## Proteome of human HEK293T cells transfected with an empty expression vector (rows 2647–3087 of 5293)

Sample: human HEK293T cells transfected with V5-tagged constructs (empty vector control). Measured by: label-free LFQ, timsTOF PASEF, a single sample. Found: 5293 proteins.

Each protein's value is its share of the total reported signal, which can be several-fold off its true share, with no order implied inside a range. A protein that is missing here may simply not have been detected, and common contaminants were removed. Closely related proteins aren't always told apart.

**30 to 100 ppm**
Symbol	Protein name
AARSD1	Alanyl-tRNA editing protein Aarsd1
AASS	Alpha-aminoadipic semialdehyde synthase, mitochondrial
ABHD11	sn-1-specific diacylglycerol lipase ABHD11
ABHD6	Monoacylglycerol lipase ABHD6
ACADVL	Very long-chain specific acyl-CoA dehydrogenase, mitochondrial
ACSF3	Malonate--CoA ligase ACSF3, mitochondrial
ACSL1	Long-chain-fatty-acid--CoA ligase 1
ACSL4	Long-chain-fatty-acid--CoA ligase 4
ACSS1	Acetyl-coenzyme A synthetase 2-like, mitochondrial
ACY1	Aminoacylase-1
ADD1	Alpha-adducin
AKAP17A	A-kinase anchor protein 17A
AKR7A2	Aflatoxin B1 aldehyde reductase member 2
ALDH1L1	Cytosolic 10-formyltetrahydrofolate dehydrogenase
ANAPC2	Anaphase-promoting complex subunit 2
ANO6	Anoctamin-6
ARAP1	Arf-GAP with Rho-GAP domain, ANK repeat and PH domain-containing protein 1
ARGLU1	Arginine and glutamate-rich protein 1
ARHGAP35	Rho GTPase-activating protein 35
ARL14EP	ARL14 effector protein
ARMC1	Armadillo repeat-containing protein 1
ARMC6	Armadillo repeat-containing protein 6
ARPC4	Actin-related protein 2/3 complex subunit 4
ARPP19	cAMP-regulated phosphoprotein 19
ATAD3B	ATPase family AAA domain-containing protein 3B
ATF7	Cyclic AMP-dependent transcription factor ATF-7
ATG2B	Autophagy-related protein 2 homolog B
ATG9A	Autophagy-related protein 9A
ATL2	Atlastin-2
ATP11C	Phospholipid-transporting ATPase
ATP6V0A1	V-type proton ATPase 116 kDa subunit a 1
ATPAF1	ATP synthase mitochondrial F1 complex assembly factor 1
ATXN2	Ataxin-2
BAG2	BAG family molecular chaperone regulator 2
BAIAP2	BAR/IMD domain-containing adapter protein 2
BAIAP2L1	BAR/IMD domain-containing adapter protein 2-like 1
BCAT1	Branched-chain-amino-acid aminotransferase, cytosolic
BMS1	Ribosome biogenesis protein BMS1 homolog
BOD1L1	Biorientation of chromosomes in cell division protein 1-like 1
BRAT1	Integrator complex assembly factor BRAT1
BSDC1	BSD domain-containing protein 1
BTAF1	TATA-binding protein-associated factor 172
BUD13	BUD13 homolog
BUD31	Protein BUD31 homolog
C1orf52	UPF0690 protein C1orf52
C3orf38	Uncharacterized protein C3orf38
CADM1	Cell adhesion molecule 1
CAMK2D	Calcium/calmodulin-dependent protein kinase type II subunit delta
CAMLG	Guided entry of tail-anchored proteins factor CAMLG
CAMSAP1	Calmodulin-regulated spectrin-associated protein 1
CASP2	Caspase-2
CBLL1	E3 ubiquitin-protein ligase Hakai
CCDC22	Coiled-coil domain-containing protein 22
CCDC97	Coiled-coil domain-containing protein 97
CDC20	Cell division cycle protein 20 homolog
CDCA2	Cell division cycle-associated protein 2
CDCA8	Borealin
CDK5	Cyclin-dependent kinase 5
CDK7	Cyclin-dependent kinase 7
CDK9	Cyclin-dependent kinase 9
CENPF	Centromere protein F
CHAF1B	Chromatin assembly factor 1 subunit B
CHDH	Choline dehydrogenase, mitochondrial
CHP1	Calcineurin B homologous protein 1
CIAO2B	Cytosolic iron-sulfur assembly component 2B
CLNS1A	Methylosome subunit pICln
CLPX	ATP-dependent clpX-like chaperone, mitochondrial
CLYBL	Citramalyl-CoA lyase, mitochondrial
CMAS	N-acylneuraminate cytidylyltransferase
CMTR1	Cap-specific mRNA (nucleoside-2'-O-)-methyltransferase 1
CNN2	Calponin-2
COG3	Conserved oligomeric Golgi complex subunit 3
COG6	Conserved oligomeric Golgi complex subunit 6
COG8	Conserved oligomeric Golgi complex subunit 8
COPS7B	COP9 signalosome complex subunit 7b
COQ9	Ubiquinone biosynthesis protein COQ9, mitochondrial
CPPED1	Serine/threonine-protein phosphatase CPPED1
CPVL	Probable serine carboxypeptidase CPVL
CRCP	DNA-directed RNA polymerase III subunit RPC9
CTDSPL2	CTD small phosphatase-like protein 2
CTNNAL1	Alpha-catulin
CUL4A	Cullin-4A
CUSTOS	Protein CUSTOS
CUX1	Homeobox protein cut-like 1
CWC27	Spliceosome-associated protein CWC27 homolog
CWF19L2	CWF19-like protein 2
D2HGDH	D-2-hydroxyglutarate dehydrogenase, mitochondrial
DCAF1	DDB1- and CUL4-associated factor 1
DCAF13	DDB1- and CUL4-associated factor 13
DDX23	Probable ATP-dependent RNA helicase DDX23
DDX31	ATP-dependent DNA helicase DDX31
DHTKD1	2-oxoadipate dehydrogenase complex component E1
DHX16	Pre-mRNA-splicing factor ATP-dependent RNA helicase DHX16
DIAPH2	Protein diaphanous homolog 2
DLG1	Disks large homolog 1
DNAJC11	DnaJ homolog subfamily C member 11
DNAJC9	DnaJ homolog subfamily C member 9
DPYSL2	Dihydropyrimidinase-related protein 2
DPYSL3	Dihydropyrimidinase-related protein 3
DRAP1	Dr1-associated corepressor
DRG2	Developmentally-regulated GTP-binding protein 2
DSN1	Kinetochore-associated protein DSN1 homolog
DUS3L	tRNA-dihydrouridine(47) synthase [NAD(P)(+)]-like
DUSP3	Dual specificity protein phosphatase 3
DYNC2H1	Cytoplasmic dynein 2 heavy chain 1
ECH1	Delta(3,5)-Delta(2,4)-dienoyl-CoA isomerase, mitochondrial
EIF1AD	Probable RNA-binding protein EIF1AD
EIF2B3	Translation initiation factor eIF2B subunit gamma
EIF2B5	Translation initiation factor eIF2B subunit epsilon
EIF4G3	Eukaryotic translation initiation factor 4 gamma 3
ELP3	Elongator complex protein 3
EMC7	Endoplasmic reticulum membrane protein complex subunit 7
EMC8	ER membrane protein complex subunit 8
ENOPH1	Enolase-phosphatase E1
EPB41L5	Band 4.1-like protein 5
EPS15L1	Epidermal growth factor receptor substrate 15-like 1
ERCC4	DNA repair endonuclease XPF
ETFDH	Electron transfer flavoprotein-ubiquinone oxidoreductase, mitochondrial
EXTL2	Exostosin-like 2
EZH2	Histone-lysine N-methyltransferase EZH2
FAIM	Fas apoptotic inhibitory molecule 1
FAM114A2	Protein FAM114A2
FAM136A	Protein FAM136A
FAM3C	Protein FAM3C
FAM98A	Protein FAM98A
FDXR	NADPH:adrenodoxin oxidoreductase, mitochondrial
FECH	Ferrochelatase, mitochondrial
FER	Tyrosine-protein kinase Fer
FHL2	Four and a half LIM domains protein 2
FHOD1	FH1/FH2 domain-containing protein 1
FOCAD	Focadhesin
FOXO1	Forkhead box protein O1
FTL	Ferritin light chain
GALNT1	Polypeptide N-acetylgalactosaminyltransferase 1
GCAT	2-amino-3-ketobutyrate coenzyme A ligase, mitochondrial
GCFC2	Intron Large complex component GCFC2
GDPD1	Lysophospholipase D GDPD1
GGA2	ADP-ribosylation factor-binding protein GGA2
GINS1	DNA replication complex GINS protein PSF1
GLE1	mRNA export factor GLE1
GLUL	Glutamine synthetase
GMEB1	Glucocorticoid modulatory element-binding protein 1
GMFB	Glia maturation factor beta
GNA13	Guanine nucleotide-binding protein subunit alpha-13
GNE	Bifunctional UDP-N-acetylglucosamine 2-epimerase/N-acetylmannosamine kinase
GNPDA1	Glucosamine-6-phosphate deaminase 1
GNPNAT1	Glucosamine 6-phosphate N-acetyltransferase
GOLGA2	Golgin subfamily A member 2
GOLGA4	Golgin subfamily A member 4
GOSR1	Golgi SNAP receptor complex member 1
GPATCH8	G patch domain-containing protein 8
GPHN	Gephyrin
GTF2B	Transcription initiation factor IIB
GTF3C2	General transcription factor 3C polypeptide 2
GTPBP6	Putative GTP-binding protein 6
HARS2	Histidine--tRNA ligase, mitochondrial
HAUS8	HAUS augmin-like complex subunit 8
HECTD1	E3 ubiquitin-protein ligase HECTD1
HGS	Hepatocyte growth factor-regulated tyrosine kinase substrate
HIP1	Huntingtin-interacting protein 1
HIRIP3	HIRA-interacting protein 3
HOOK1	Protein Hook homolog 1
HSD17B11	Estradiol 17-beta-dehydrogenase 11
HSD17B7	3-keto-steroid reductase/17-beta-hydroxysteroid dehydrogenase 7
HSPBP1	Hsp70-binding protein 1
HYPK	Huntingtin-interacting protein K
IFRD2	Interferon-related developmental regulator 2
IFT74	Intraflagellar transport protein 74 homolog
IGF2BP2	Insulin-like growth factor 2 mRNA-binding protein 2
IMPDH1	Inosine-5'-monophosphate dehydrogenase 1
INCENP	Inner centromere protein
INTS14	Integrator complex subunit 14
IST1	IST1 homolog
ISY1	Pre-mRNA-splicing factor ISY1 homolog
ITGB1	Integrin beta-1
ITPK1	Inositol-tetrakisphosphate 1-kinase
ITPR3	Inositol 1,4,5-trisphosphate-gated calcium channel ITPR3
KDM6A	Lysine-specific demethylase 6A
KIAA0319L	Dyslexia-associated protein KIAA0319-like protein
KIF22	Kinesin-like protein KIF22
KIF7	Kinesin-like protein KIF7
LCMT1	Leucine carboxyl methyltransferase 1
LIN28B	Protein lin-28 homolog B
LNPK	Endoplasmic reticulum junction formation protein lunapark
LSG1	Large subunit GTPase 1 homolog
LSR	Lipolysis-stimulated lipoprotein receptor
LTO1	LTO1 maturation factor of ABCE1
LYPLAL1	Lysophospholipase-like protein 1
MAN1B1	Endoplasmic reticulum mannosyl-oligosaccharide 1,2-alpha-mannosidase
MAP2K4	Dual specificity mitogen-activated protein kinase kinase 4
MARK3	MAP/microtubule affinity-regulating kinase 3
MBLAC2	Acyl-coenzyme A thioesterase MBLAC2
MCAT	Malonyl-CoA-acyl carrier protein transacylase, mitochondrial
MCRIP1	Mapk-regulated corepressor-interacting protein 1
ME1	NADP-dependent malic enzyme
MED14	Mediator of RNA polymerase II transcription subunit 14
MED27	Mediator of RNA polymerase II transcription subunit 27
MEIS1	Homeobox protein Meis1
MFGE8	Lactadherin
MICU2	Calcium uptake protein 2, mitochondrial
MLLT1	Protein ENL
MLST8	Target of rapamycin complex subunit LST8
MON2	Protein MON2 homolog
MOSPD2	Motile sperm domain-containing protein 2
MPV17	Mitochondrial inner membrane protein Mpv17
MPZL1	Myelin protein zero-like protein 1
MRE11	Double-strand break repair protein MRE11
MRPL11	Large ribosomal subunit protein uL11m
MRPL28	Large ribosomal subunit protein bL28m
MRPL39	Large ribosomal subunit protein mL39
MRPL42	Large ribosomal subunit protein mL42
MRPL48	Large ribosomal subunit protein mL48
MT-CO1	Cytochrome c oxidase subunit 1
MTOR	Serine/threonine-protein kinase mTOR
MTPAP	Poly(A) RNA polymerase, mitochondrial
MYO18A	Unconventional myosin-XVIIIa
MYO1B	Unconventional myosin-Ib
MYO1C	Unconventional myosin-Ic
MYO6	Unconventional myosin-VI
MYO9B	Unconventional myosin-IXb
NAGLU	Alpha-N-acetylglucosaminidase
NAXE	NAD(P)H-hydrate epimerase
NBN	Nibrin
NCKIPSD	NCK-interacting protein with SH3 domain
NDUFA12	NADH dehydrogenase [ubiquinone] 1 alpha subcomplex subunit 12
NDUFB10	NADH dehydrogenase [ubiquinone] 1 beta subcomplex subunit 10
NDUFB8	NADH dehydrogenase [ubiquinone] 1 beta subcomplex subunit 8, mitochondrial
NEDD8	NEDD8 ubiquitin like modifier
NF2	Merlin
NHP2	H/ACA ribonucleoprotein complex subunit 2
NIPSNAP2	Protein NipSnap homolog 2
NOP53	Ribosome biogenesis protein NOP53
NOP9	Nucleolar protein 9
NQO2	Ribosyldihydronicotinamide dehydrogenase [quinone]
NSUN5/NSUN5P2	28S rRNA (cytosine-C(5))-methyltransferase
NT5C	5'(3')-deoxyribonucleotidase, cytosolic type
NT5C2	Cytosolic purine 5'-nucleotidase
NUDT12	NAD-capped RNA hydrolase NUDT12
NUP58	Nucleoporin p58/p45
OGFOD1	Prolyl 3-hydroxylase OGFOD1
ORC2	Origin recognition complex subunit 2
ORC4	Origin recognition complex subunit 4
OSBPL11	Oxysterol-binding protein-related protein 11
OSBPL3	Oxysterol-binding protein-related protein 3
OSTF1	Osteoclast-stimulating factor 1
OTUD6B	Deubiquitinase OTUD6B
OXLD1	Oxidoreductase-like domain-containing protein 1
P3H3	Prolyl 3-hydroxylase 3
PABPN1	Polyadenylate-binding protein 2
PACSIN3	Protein kinase C and casein kinase substrate in neurons protein 3
PAPOLA	Poly(A) polymerase alpha
PAXIP1	PAX-interacting protein 1
PBK	Lymphokine-activated killer T-cell-originated protein kinase
PBX1	Pre-B-cell leukemia transcription factor 1
PBX2	Pre-B-cell leukemia transcription factor 2
PCK2	Phosphoenolpyruvate carboxykinase [GTP], mitochondrial
PDCD4	Programmed cell death protein 4
PDLIM7	PDZ and LIM domain protein 7
PDPR	Pyruvate dehydrogenase phosphatase regulatory subunit, mitochondrial
PDXP	Chronophin
PEF1	Peflin
PEX11B	Peroxisomal membrane protein 11B
PFDN2	Prefoldin subunit 2
PHC2	Polyhomeotic-like protein 2
PHF10	PHD finger protein 10
PI4KB	Phosphatidylinositol 4-kinase beta
PLBD2	Putative phospholipase B-like 2
PLCB3	1-phosphatidylinositol 4,5-bisphosphate phosphodiesterase beta-3
PLOD2	Procollagen-lysine,2-oxoglutarate 5-dioxygenase 2
PML	Protein PML
PMM2	Phosphomannomutase 2
PNKP	Bifunctional polynucleotide phosphatase/kinase
POLD2	DNA polymerase delta subunit 2
POLE	DNA polymerase epsilon catalytic subunit A
POLR2D	DNA-directed RNA polymerase II subunit RPB4
POLR3B	DNA-directed RNA polymerase III subunit RPC2
POLR3F	DNA-directed RNA polymerase III subunit RPC6
POP4	Ribonuclease P protein subunit p29
PPFIA1	Liprin-alpha-1
PPIL2	RING-type E3 ubiquitin-protein ligase PPIL2
PPP1R9B	Neurabin-2
PPP2R5D	Serine/threonine-protein phosphatase 2A 56 kDa regulatory subunit delta isoform
PPP4C	Serine/threonine-protein phosphatase 4 catalytic subunit
PRC1	Protein regulator of cytokinesis 1
PRKAG1	5'-AMP-activated protein kinase subunit gamma-1
PRKCA	Protein kinase C alpha type
PRKCI	Protein kinase C iota type
PRKRIP1	PRKR-interacting protein 1
PRRC2B	Protein PRRC2B
PTBP3	Polypyrimidine tract-binding protein 3
PTK2	Focal adhesion kinase 1
PTK7	Inactive tyrosine-protein kinase 7
PTPN12	Tyrosine-protein phosphatase non-receptor type 12
PXMP2	Peroxisomal membrane protein 2
PXN	Paxillin
QSOX2	Sulfhydryl oxidase 2
QTRT2	Queuine tRNA-ribosyltransferase accessory subunit 2
RAB32	Ras-related protein Rab-32
RAB3GAP2	Rab3 GTPase-activating protein non-catalytic subunit
RAB5C	Ras-related protein Rab-5C
RABEP1	Rab GTPase-binding effector protein 1
RAD18	E3 ubiquitin-protein ligase RAD18
RALGAPB	Ral GTPase-activating protein subunit beta
RALY	RNA-binding protein Raly
RBM15B	Putative RNA-binding protein 15B
RBM34	RNA-binding protein 34
RBM4B	RNA-binding protein 4B
RFT1	Man(5)GlcNAc(2)-PP-dolichol translocation protein RFT1
RIOK1	Serine/threonine-protein kinase RIO1
RMND5A	E3 ubiquitin-protein transferase RMND5A
RNF113A	E3 ubiquitin-protein ligase RNF113A
RNF25	E3 ubiquitin-protein ligase RNF25
RNF40	E3 ubiquitin-protein ligase BRE1B
ROBO1	Roundabout homolog 1
ROCK1	Rho-associated protein kinase 1
RPAP2	Putative RNA polymerase II subunit B1 CTD phosphatase RPAP2
RPL35A	Large ribosomal subunit protein eL33
RPP14	Ribonuclease P protein subunit p14
RREB1	Ras-responsive element-binding protein 1
RSBN1L	Lysine-specific demethylase RSBN1L
RTCA	RNA 3'-terminal phosphate cyclase
SACM1L	Phosphatidylinositol-3-phosphatase SAC1
SACS	Sacsin
SAP30	Histone deacetylase complex subunit SAP30
SCAF1	Splicing factor, arginine/serine-rich 19
SCD	Stearoyl-CoA desaturase
SCML2	Sex comb on midleg-like protein 2
SCO2	Protein SCO2 homolog, mitochondrial
SCYL2	SCY1-like protein 2
SDCBP	Syntenin-1
SDHAF2	Succinate dehydrogenase assembly factor 2, mitochondrial
SEC11C	Signal peptidase complex catalytic subunit SEC11C
SEC61B	Protein transport protein Sec61 subunit beta
SEL1L	Protein sel-1 homolog 1
SELENOT	Thioredoxin reductase-like selenoprotein T
SETMAR	Histone-lysine N-methyltransferase SETMAR
SFSWAP	Splicing factor, suppressor of white-apricot homolog
SFXN2	Sideroflexin-2
SH3GL1	Endophilin-A2
SHMT1	Serine hydroxymethyltransferase, cytosolic
SLC12A2	Solute carrier family 12 member 2
SLC25A10	Mitochondrial dicarboxylate carrier
SLC25A12	Electrogenic aspartate/glutamate antiporter SLC25A12, mitochondrial
SLC35E1	Solute carrier family 35 member E1
SLC4A1AP	Kanadaptin
SLC5A6	Sodium-dependent multivitamin transporter
SMARCD2	SWI/SNF-related matrix-associated actin-dependent regulator of chromatin subfamily D member 2
SMIM13	Small integral membrane protein 13
SMNDC1	Survival of motor neuron-related-splicing factor 30
SMS	Spermine synthase
SMYD5	Protein-lysine N-trimethyltransferase SMYD5
SNRPF	Small nuclear ribonucleoprotein F
SNTB2	Beta-2-syntrophin
SNX3	Sorting nexin-3
SPECC1	Cytospin-B
SRBD1	S1 RNA-binding domain-containing protein 1
SRCAP	Helicase SRCAP
STAU1	Double-stranded RNA-binding protein Staufen homolog 1
STK24	Serine/threonine-protein kinase 24
STOM	Stomatin
STRIP1	Striatin-interacting protein 1
STX18	Syntaxin-18
STX2	Syntaxin-2
STXBP1	Syntaxin-binding protein 1
SUN1	SUN domain-containing protein 1
SYNE1	Nesprin-1
SYNE2	Nesprin-2
SYPL1	Synaptophysin-like protein 1
TAF10	Transcription initiation factor TFIID subunit 10
TAMM41	Phosphatidate cytidylyltransferase, mitochondrial
TARS2	Threonine--tRNA ligase, mitochondrial
TBC1D10B	TBC1 domain family member 10B
TCAF1	TRPM8 channel-associated factor 1
TCF20	Transcription factor 20
TCF25	Ribosome quality control complex subunit TCF25
TEFM	Transcription elongation factor, mitochondrial
TFB2M	Dimethyladenosine transferase 2, mitochondrial
TFG	Protein TFG
THAP12	52 kDa repressor of the inhibitor of the protein kinase
THNSL1	Threonine synthase-like 1
TIMM13	Mitochondrial import inner membrane translocase subunit Tim13
TLK2	Serine/threonine-protein kinase tousled-like 2
TM9SF3	Transmembrane 9 superfamily member 3
TMED1	Transmembrane emp24 domain-containing protein 1
TMEM201	Transmembrane protein 201
TMEM41A	Transmembrane protein 41A
TMEM70	Transmembrane protein 70, mitochondrial
TMT1B	Thiol S-methyltransferase TMT1B
TNIK	TRAF2 and NCK-interacting protein kinase
TNPO2	Transportin-2
TPM1	Tropomyosin alpha-1 chain
TPRKB	EKC/KEOPS complex subunit TPRKB
TRIAP1	TP53-regulated inhibitor of apoptosis 1
TRIP6	Thyroid receptor-interacting protein 6
TRMT10A	tRNA methyltransferase 10 homolog A
TRMT2A	tRNA (uracil-5-)-methyltransferase homolog A
TRMT5	tRNA (guanine(37)-N(1))-methyltransferase
TRNT1	CCA tRNA nucleotidyltransferase 1, mitochondrial
TSFM	Elongation factor Ts, mitochondrial
TSR2	Pre-rRNA-processing protein TSR2 homolog
TTC27	Tetratricopeptide repeat protein 27
TTYH3	Protein tweety homolog 3
TUBA1A/TUBA3D/TUBA3C/…	Tubulin alpha-1A chain
TUBGCP3	Gamma-tubulin complex component 3
UBAC1	Ubiquitin-associated domain-containing protein 1
UBE2M	NEDD8-conjugating enzyme Ubc12
UBE2V2	Ubiquitin-conjugating enzyme E2 variant 2
UBR5	E3 ubiquitin-protein ligase UBR5
UCK2	Uridine-cytidine kinase 2
UNC13B	Protein unc-13 homolog B
UPF2	Regulator of nonsense transcripts 2
USP10	Ubiquitin carboxyl-terminal hydrolase 10
UTRN	Utrophin
UXS1	UDP-glucuronic acid decarboxylase 1
VAMP8	Vesicle-associated membrane protein 8
VPS26C	Vacuolar protein sorting-associated protein 26C
VPS36	Vacuolar protein-sorting-associated protein 36
VPS4B	Vacuolar protein sorting-associated protein 4B
WARS2	Tryptophan--tRNA ligase, mitochondrial
WASF2	Actin-binding protein WASF2
WASHC2C	WASH complex subunit 2C
WASHC4	WASH complex subunit 4
WDHD1	WD repeat and HMG-box DNA-binding protein 1
WDR11	WD repeat-containing protein 11
WDR26	WD repeat-containing protein 26
WDR33	pre-mRNA 3' end processing protein WDR33
WDR55	WD repeat-containing protein 55
WDR59	GATOR2 complex protein WDR59
WDR70	WD repeat-containing protein 70
WDR89	WD repeat-containing protein 89
XYLB	Xylulose kinase
YOD1	Ubiquitin thioesterase OTU1
ZBTB7A	Zinc finger and BTB domain-containing protein 7A
ZC3HAV1L	Zinc finger CCCH-type antiviral protein 1-like
ZCCHC8	Zinc finger CCHC domain-containing protein 8
ZFC3H1	Zinc finger C3H1 domain-containing protein
ZNF346	Zinc finger protein 346
ZNF384	Zinc finger protein 384
ZNF512	Zinc finger protein 512
ZNF592	Zinc finger protein 592
ZNF644	Zinc finger protein 644